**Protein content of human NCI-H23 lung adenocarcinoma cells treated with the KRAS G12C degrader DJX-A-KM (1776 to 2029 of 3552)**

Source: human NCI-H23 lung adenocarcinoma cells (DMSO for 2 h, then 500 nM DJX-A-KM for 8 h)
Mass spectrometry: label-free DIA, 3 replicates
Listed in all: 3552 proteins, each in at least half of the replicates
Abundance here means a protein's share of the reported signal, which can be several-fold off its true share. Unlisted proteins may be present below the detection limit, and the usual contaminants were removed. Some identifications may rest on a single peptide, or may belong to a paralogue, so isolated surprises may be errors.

NOL11 – Nucleolar protein 11; 51 ppm
WNK1 – Serine/threonine-protein kinase WNK1; 51 ppm
DBR1 – Lariat debranching enzyme; 51 ppm
ALDH16A1 – Aldehyde dehydrogenase family 16 member A1; 51 ppm
TPD52 – Tumor protein D52; 51 ppm
C11orf54 – Ester hydrolase C11orf54; 51 ppm
ACSL4 – Long-chain-fatty-acid--CoA ligase 4; 51 ppm
CBFB – Core-binding factor subunit beta; 51 ppm
ERC1 – ELKS/Rab6-interacting/CAST family member 1; 51 ppm
PTER – N-acetyltaurine hydrolase; 51 ppm
NOP16 – Nucleolar protein 16; 51 ppm
CDK9 – Cyclin-dependent kinase 9; 51 ppm
NUP43 – Nucleoporin Nup43; 51 ppm
GNA14/GNA11/GNAQ – Guanine nucleotide-binding protein subunit alpha-14; 51 ppm
PPIL4 – Peptidyl-prolyl cis-trans isomerase-like 4; 51 ppm
DDX20 – Probable ATP-dependent RNA helicase DDX20; 51 ppm
TIPRL – TIP41-like protein; 51 ppm
NUDT19 – Acyl-coenzyme A diphosphatase NUDT19; 51 ppm
HAX1 – HCLS1-associated protein X-1; 51 ppm
THOC2 – THO complex subunit 2; 51 ppm
AK1 – Adenylate kinase isoenzyme 1; 51 ppm
SUCLG2 – Succinate--CoA ligase [GDP-forming] subunit beta, mitochondrial; 50 ppm
OVCA2 – Esterase OVCA2; 50 ppm
TRIM25 – E3 ubiquitin/ISG15 ligase TRIM25; 50 ppm
NENF – Neudesin; 50 ppm
AP1M1 – AP-1 complex subunit mu-1; 50 ppm
UTP20 – Small subunit processome component 20 homolog; 50 ppm
GEMIN5 – Gem-associated protein 5; 50 ppm
EMC7 – Endoplasmic reticulum membrane protein complex subunit 7; 50 ppm
GNS – N-acetylglucosamine-6-sulfatase; 50 ppm
UCHL3 – Ubiquitin carboxyl-terminal hydrolase isozyme L3; 50 ppm
UGDH – UDP-glucose 6-dehydrogenase; 50 ppm
RAP2B/RAP2A/RAP2C – Ras-related protein Rap-2b; 50 ppm
MRPL1 – Large ribosomal subunit protein uL1m; 50 ppm
MORF4L2 – Mortality factor 4-like protein 2; 50 ppm
MAPK14 – Mitogen-activated protein kinase 14; 50 ppm
SRPRB – Signal recognition particle receptor subunit beta; 50 ppm
ITCH – E3 ubiquitin-protein ligase Itchy homolog; 50 ppm
PPP2R5C – Serine/threonine-protein phosphatase 2A 56 kDa regulatory subunit gamma isoform; 50 ppm
LSM2 – U6 snRNA-associated Sm-like protein LSm2; 50 ppm
PRRC2C – Protein PRRC2C; 50 ppm
AUP1 – Lipid droplet-regulating VLDL assembly factor AUP1; 50 ppm
PHAX – Phosphorylated adapter RNA export protein; 50 ppm
NOL7 – U3 small nucleolar RNA-associated protein NOL7; 50 ppm
LUZP1 – Leucine zipper protein 1; 50 ppm
HS1BP3 – HCLS1-binding protein 3; 50 ppm
RBM15 – RNA-binding protein 15; 50 ppm
SMARCC2 – SWI/SNF complex subunit SMARCC2; 50 ppm
CTNND1 – Catenin delta-1; 50 ppm
TFB2M – Dimethyladenosine transferase 2, mitochondrial; 49 ppm
AFG2A – ATPase family gene 2 protein homolog A; 49 ppm
MRPS2 – Small ribosomal subunit protein uS2m; 49 ppm
FLOT1 – Flotillin-1; 49 ppm
MRPL45 – Large ribosomal subunit protein mL45; 49 ppm
DUSP3 – Dual specificity protein phosphatase 3; 49 ppm
NDRG3 – Protein NDRG3; 49 ppm
CDC73 – Parafibromin; 49 ppm
ATP5ME – ATP synthase F(0) complex subunit e, mitochondrial; 49 ppm
POLR1E – DNA-directed RNA polymerase I subunit RPA49; 49 ppm
UTP25 – U3 small nucleolar RNA-associated protein 25 homolog; 49 ppm
LIN7C – Protein lin-7 homolog C; 49 ppm
HLA-A – HLA class I histocompatibility antigen, A alpha chain; 49 ppm
PGM3 – Phosphoacetylglucosamine mutase; 49 ppm
RAB21 – Ras-related protein Rab-21; 49 ppm
CLIC4 – Chloride intracellular channel protein 4; 49 ppm
SEC23B – Protein transport protein Sec23B; 49 ppm
SEC24C – Protein transport protein Sec24C; 49 ppm
PAK1IP1 – p21-activated protein kinase-interacting protein 1; 49 ppm
EXOSC10 – Exosome complex component 10; 49 ppm
POLR1B – DNA-directed RNA polymerase I subunit RPA2; 49 ppm
NDRG1 – Protein NDRG1; 49 ppm
TONSL – Tonsoku-like protein; 49 ppm, found in 2 of 3
NCBP1 – Nuclear cap-binding protein subunit 1; 48 ppm
STX7 – Syntaxin-7; 48 ppm
COPS6 – COP9 signalosome complex subunit 6; 48 ppm
PAWR – PRKC apoptosis WT1 regulator protein; 48 ppm
NUP62 – Nuclear pore glycoprotein p62; 48 ppm
IMP3 – U3 small nucleolar ribonucleoprotein protein IMP3; 48 ppm
GEMIN6 – Gem-associated protein 6; 48 ppm
TIMM23/TIMM23B – Mitochondrial import inner membrane translocase subunit Tim23; 48 ppm
GSK3B – Glycogen synthase kinase-3 beta; 48 ppm
EXOSC5 – Exosome complex component RRP46; 48 ppm
PEF1 – Peflin; 48 ppm
CAPN1 – Calpain-1 catalytic subunit; 48 ppm
LARP4B – La-related protein 4B; 48 ppm
RFC2 – Replication factor C subunit 2; 48 ppm
CRNKL1 – Crooked neck-like protein 1; 48 ppm
TOLLIP – Toll-interacting protein; 48 ppm
AKR1C4 – Aldo-keto reductase family 1 member C4; 48 ppm, found in 2 of 3
ETHE1 – Persulfide dioxygenase ETHE1, mitochondrial; 48 ppm
IDH2 – Isocitrate dehydrogenase [NADP], mitochondrial; 48 ppm
IKBIP – Inhibitor of nuclear factor kappa-B kinase-interacting protein; 48 ppm
TOR1AIP1 – Torsin-1A-interacting protein 1; 48 ppm
DDAH2 – Putative hydrolase DDAH2; 48 ppm
GTF2F2 – General transcription factor IIF subunit 2; 48 ppm
KIF22 – Kinesin-like protein KIF22; 48 ppm
TUBA3E/TUBA3D/TUBA1A/… – Tubulin alpha-3E chain; 48 ppm
GAPVD1 – GTPase-activating protein and VPS9 domain-containing protein 1; 48 ppm
DHX35 – Probable ATP-dependent RNA helicase DHX35; 48 ppm
NELFE – Negative elongation factor E; 47 ppm
FKBP5 – Peptidyl-prolyl cis-trans isomerase FKBP5; 47 ppm
MEMO1 – Protein MEMO1; 47 ppm
PPP1R9B – Neurabin-2; 47 ppm
DDX56 – Probable ATP-dependent RNA helicase DDX56; 47 ppm
CLINT1 – Clathrin interactor 1; 47 ppm
TMEM263 – Transmembrane protein 263; 47 ppm
GNPDA1 – Glucosamine-6-phosphate deaminase 1; 47 ppm
SLC25A10 – Mitochondrial dicarboxylate carrier; 47 ppm
ARL8A/ARL8B – ADP-ribosylation factor-like protein 8A; 47 ppm
ATXN10 – Ataxin-10; 47 ppm
UTP14A – U3 small nucleolar RNA-associated protein 14 homolog A; 47 ppm
YLPM1 – YLP motif-containing protein 1; 47 ppm
ALG2 – Alpha-1,3/1,6-mannosyltransferase ALG2; 47 ppm
POLDIP3 – Polymerase delta-interacting protein 3; 47 ppm
ISG15 – Ubiquitin-like protein ISG15; 47 ppm
PTCD3 – Small ribosomal subunit protein mS39; 47 ppm
HIBADH – 3-hydroxyisobutyrate dehydrogenase, mitochondrial; 47 ppm
THUMPD3 – tRNA (guanine(6)-N(2))-methyltransferase THUMP3; 47 ppm
PPIG – Peptidyl-prolyl cis-trans isomerase G; 47 ppm
DCAF13 – DDB1- and CUL4-associated factor 13; 47 ppm
DBN1 – Drebrin; 47 ppm
ISOC1 – Isochorismatase domain-containing protein 1; 47 ppm
NAA25 – N-alpha-acetyltransferase 25, NatB auxiliary subunit; 47 ppm
MRPL13 – Large ribosomal subunit protein uL13m; 47 ppm
KIAA1143 – Uncharacterized protein KIAA1143; 47 ppm
CYCS – Cytochrome c; 47 ppm
RELA – Transcription factor p65; 47 ppm
ADI1 – Acireductone dioxygenase; 47 ppm
NIFK – MKI67 FHA domain-interacting nucleolar phosphoprotein; 46 ppm
FBXO2 – F-box only protein 2; 46 ppm
NSA2 – Ribosome biogenesis protein NSA2 homolog; 46 ppm
CHERP – Calcium homeostasis endoplasmic reticulum protein; 46 ppm
SWAP70 – Switch-associated protein 70; 46 ppm
PRPF38A – Pre-mRNA-splicing factor 38A; 46 ppm
DNAJC9 – DnaJ homolog subfamily C member 9; 46 ppm
OXCT2/OXCT1 – Succinyl-CoA:3-ketoacid coenzyme A transferase 2, mitochondrial; 46 ppm
GSTM3 – Glutathione S-transferase Mu 3; 46 ppm
PPP4R3A – Serine/threonine-protein phosphatase 4 regulatory subunit 3A; 46 ppm
PSMD10 – 26S proteasome non-ATPase regulatory subunit 10; 46 ppm
TRIM56 – E3 ubiquitin-protein ligase TRIM56; 46 ppm
NDUFA13 – NADH dehydrogenase [ubiquinone] 1 alpha subcomplex subunit 13; 46 ppm
NIPSNAP1 – Protein NipSnap homolog 1; 46 ppm
SMNDC1 – Survival of motor neuron-related-splicing factor 30; 46 ppm
NAE1 – NEDD8-activating enzyme E1 regulatory subunit; 46 ppm
ATOX1 – Copper transport protein ATOX1; 45 ppm
COPG2 – Coatomer subunit gamma-2; 45 ppm
CYP1B1 – Cytochrome P450 1B1; 45 ppm
MAP7D1 – MAP7 domain-containing protein 1; 45 ppm
MED4 – Mediator of RNA polymerase II transcription subunit 4; 45 ppm
NFKB1 – Nuclear factor NF-kappa-B p105 subunit; 45 ppm
RAB22A/RAB31 – Ras-related protein Rab-22A; 45 ppm
NADK2 – NAD kinase 2, mitochondrial; 45 ppm
RBMS2 – RNA-binding motif, single-stranded-interacting protein 2; 45 ppm
PPP2R2A – Serine/threonine-protein phosphatase 2A 55 kDa regulatory subunit B alpha isoform; 45 ppm
SERPINB6 – Serpin B6; 45 ppm
PREP – Prolyl endopeptidase; 45 ppm
CRABP2 – Cellular retinoic acid-binding protein 2; 45 ppm
TACC3 – Transforming acidic coiled-coil-containing protein 3; 45 ppm
ZNF542P – Putative zinc finger protein 542; 45 ppm
SDF2L1 – Stromal cell-derived factor 2-like protein 1; 45 ppm
WDR82 – WD repeat-containing protein 82; 45 ppm
VPS4A – Vacuolar protein sorting-associated protein 4A; 45 ppm
NIBAN2 – Protein Niban 2; 45 ppm
MLEC – Malectin; 45 ppm
RIOK1 – Serine/threonine-protein kinase RIO1; 45 ppm
CDK11A/CDK11B – Cyclin-dependent kinase 11A; 45 ppm
YME1L1 – ATP-dependent zinc metalloprotease YME1L1; 45 ppm
RBFOX3/RBFOX2/RBFOX1 – RNA binding protein fox-1 homolog 3; 45 ppm
MRPS18A – Large ribosomal subunit protein mL66; 45 ppm
CMBL – Carboxymethylenebutenolidase homolog; 45 ppm
UBE2H – Ubiquitin-conjugating enzyme E2 H; 44 ppm
GMDS – GDP-mannose 4,6 dehydratase; 44 ppm
ATP6V0D1 – V-type proton ATPase subunit d 1; 44 ppm
TRIP12 – E3 ubiquitin-protein ligase TRIP12; 44 ppm
MRGBP – MRG/MORF4L-binding protein; 44 ppm
SNX6 – Sorting nexin-6; 44 ppm
CPSF3 – Cleavage and polyadenylation specificity factor subunit 3; 44 ppm
AGO1/AGO2/AGO3 – Protein argonaute-1; 44 ppm
TRUB1 – Pseudouridylate synthase TRUB1; 44 ppm
MAK16 – Protein MAK16 homolog; 44 ppm
LSM1 – U6 snRNA-associated Sm-like protein LSm1; 44 ppm
PDE12 – 2',5'-phosphodiesterase 12; 44 ppm
NDUFB11 – NADH dehydrogenase [ubiquinone] 1 beta subcomplex subunit 11, mitochondrial; 44 ppm
SLC16A1 – Monocarboxylate transporter 1; 44 ppm
BUB1 – Mitotic checkpoint serine/threonine-protein kinase BUB1; 44 ppm
STUB1 – E3 ubiquitin-protein ligase CHIP; 44 ppm
RRP15 – RRP15-like protein; 44 ppm
SEH1L – Nucleoporin SEH1; 44 ppm
NDUFA8 – NADH dehydrogenase [ubiquinone] 1 alpha subcomplex subunit 8; 44 ppm
PDCD6 – Programmed cell death protein 6; 44 ppm
PPM1A – Protein phosphatase 1A; 43 ppm
DNAJB4 – DnaJ homolog subfamily B member 4; 43 ppm
COG5 – Conserved oligomeric Golgi complex subunit 5; 43 ppm
TARS2 – Threonine--tRNA ligase, mitochondrial; 43 ppm
KIFC1 – Kinesin-like protein KIFC1; 43 ppm
PCYT1B/PCYT1A – Choline-phosphate cytidylyltransferase B; 43 ppm
RNMT – mRNA cap guanine-N(7) methyltransferase; 43 ppm
MRPS27 – Small ribosomal subunit protein mS27; 43 ppm
MRPS22 – Small ribosomal subunit protein mS22; 43 ppm
UTP15 – U3 small nucleolar RNA-associated protein 15 homolog; 43 ppm
PEPD – Xaa-Pro dipeptidase; 43 ppm
LLPH – Protein LLP homolog; 43 ppm
EXOSC7 – Exosome complex component RRP42; 43 ppm
MRI1 – Methylthioribose-1-phosphate isomerase; 43 ppm
AKAP8L – A-kinase anchor protein 8-like; 43 ppm
QDPR – Dihydropteridine reductase; 43 ppm
PACSIN2 – Protein kinase C and casein kinase substrate in neurons protein 2; 43 ppm
ACAD9 – Complex I assembly factor ACAD9, mitochondrial; 43 ppm
SCCPDH – Saccharopine dehydrogenase-like oxidoreductase; 43 ppm
ADK – Adenosine kinase; 43 ppm
DVL2 – Segment polarity protein dishevelled homolog DVL-2; 43 ppm
GIT1/GIT2 – ARF GTPase-activating protein GIT1; 43 ppm
RPF1 – Ribosome production factor 1; 43 ppm
HMGN1 – Non-histone chromosomal protein HMG-14; 43 ppm
PRPSAP2 – Phosphoribosyl pyrophosphate synthase-associated protein 2; 43 ppm
ACY1 – Aminoacylase-1; 43 ppm
SFSWAP – Splicing factor, suppressor of white-apricot homolog; 42 ppm
RTF2 – Replication termination factor 2; 42 ppm
ZGPAT – Zinc finger CCCH-type with G patch domain-containing protein; 42 ppm
CMSS1 – Protein CMSS1; 42 ppm
VAMP7 – Vesicle-associated membrane protein 7; 42 ppm
RHEB – GTP-binding protein Rheb; 42 ppm
RBM26 – RNA-binding protein 26; 42 ppm
TMED3 – Transmembrane emp24 domain-containing protein 3; 42 ppm
TRIP10 – Cdc42-interacting protein 4; 42 ppm
SP1 – Transcription factor Sp1; 42 ppm
PIGS – GPI-anchor transamidase component PIGS; 42 ppm
CPSF1 – Cleavage and polyadenylation specificity factor subunit 1; 42 ppm
LYRM7 – Complex III assembly factor LYRM7; 42 ppm
METTL1 – tRNA (guanine-N(7)-)-methyltransferase; 42 ppm
DDX49 – Probable ATP-dependent RNA helicase DDX49; 42 ppm
STXBP2 – Syntaxin-binding protein 2; 42 ppm
PATL1 – Protein PAT1 homolog 1; 42 ppm
TRMT61A – tRNA (adenine(58)-N(1))-methyltransferase catalytic subunit TRMT61A; 42 ppm
DPYSL3 – Dihydropyrimidinase-related protein 3; 42 ppm
ERO1A – ERO1-like protein alpha; 42 ppm
CDK5 – Cyclin-dependent kinase 5; 42 ppm
ADPRS – ADP-ribosylhydrolase ARH3; 42 ppm
REXO2 – Oligoribonuclease, mitochondrial; 42 ppm
PPFIA1 – Liprin-alpha-1; 41 ppm
MEA1 – Male-enhanced antigen 1; 41 ppm
FAM98B – Protein FAM98B; 41 ppm
CHP1 – Calcineurin B homologous protein 1; 41 ppm
NUCB1 – Nucleobindin-1; 41 ppm
CDC34/UBE2R2 – Ubiquitin-conjugating enzyme E2 R1; 41 ppm
HAGH – Hydroxyacylglutathione hydrolase, mitochondrial; 41 ppm
POLR1D – DNA-directed RNA polymerases I and III subunit RPAC2; 41 ppm
DHCR7 – 7-dehydrocholesterol reductase; 41 ppm
GTF2F1 – General transcription factor IIF subunit 1; 41 ppm
PWP2 – Periodic tryptophan protein 2 homolog; 41 ppm
HMBS – Porphobilinogen deaminase; 41 ppm
TBC1D15 – TBC1 domain family member 15; 41 ppm
NOL6 – Nucleolar protein 6; 41 ppm
MRPL47 – Large ribosomal subunit protein uL29m; 41 ppm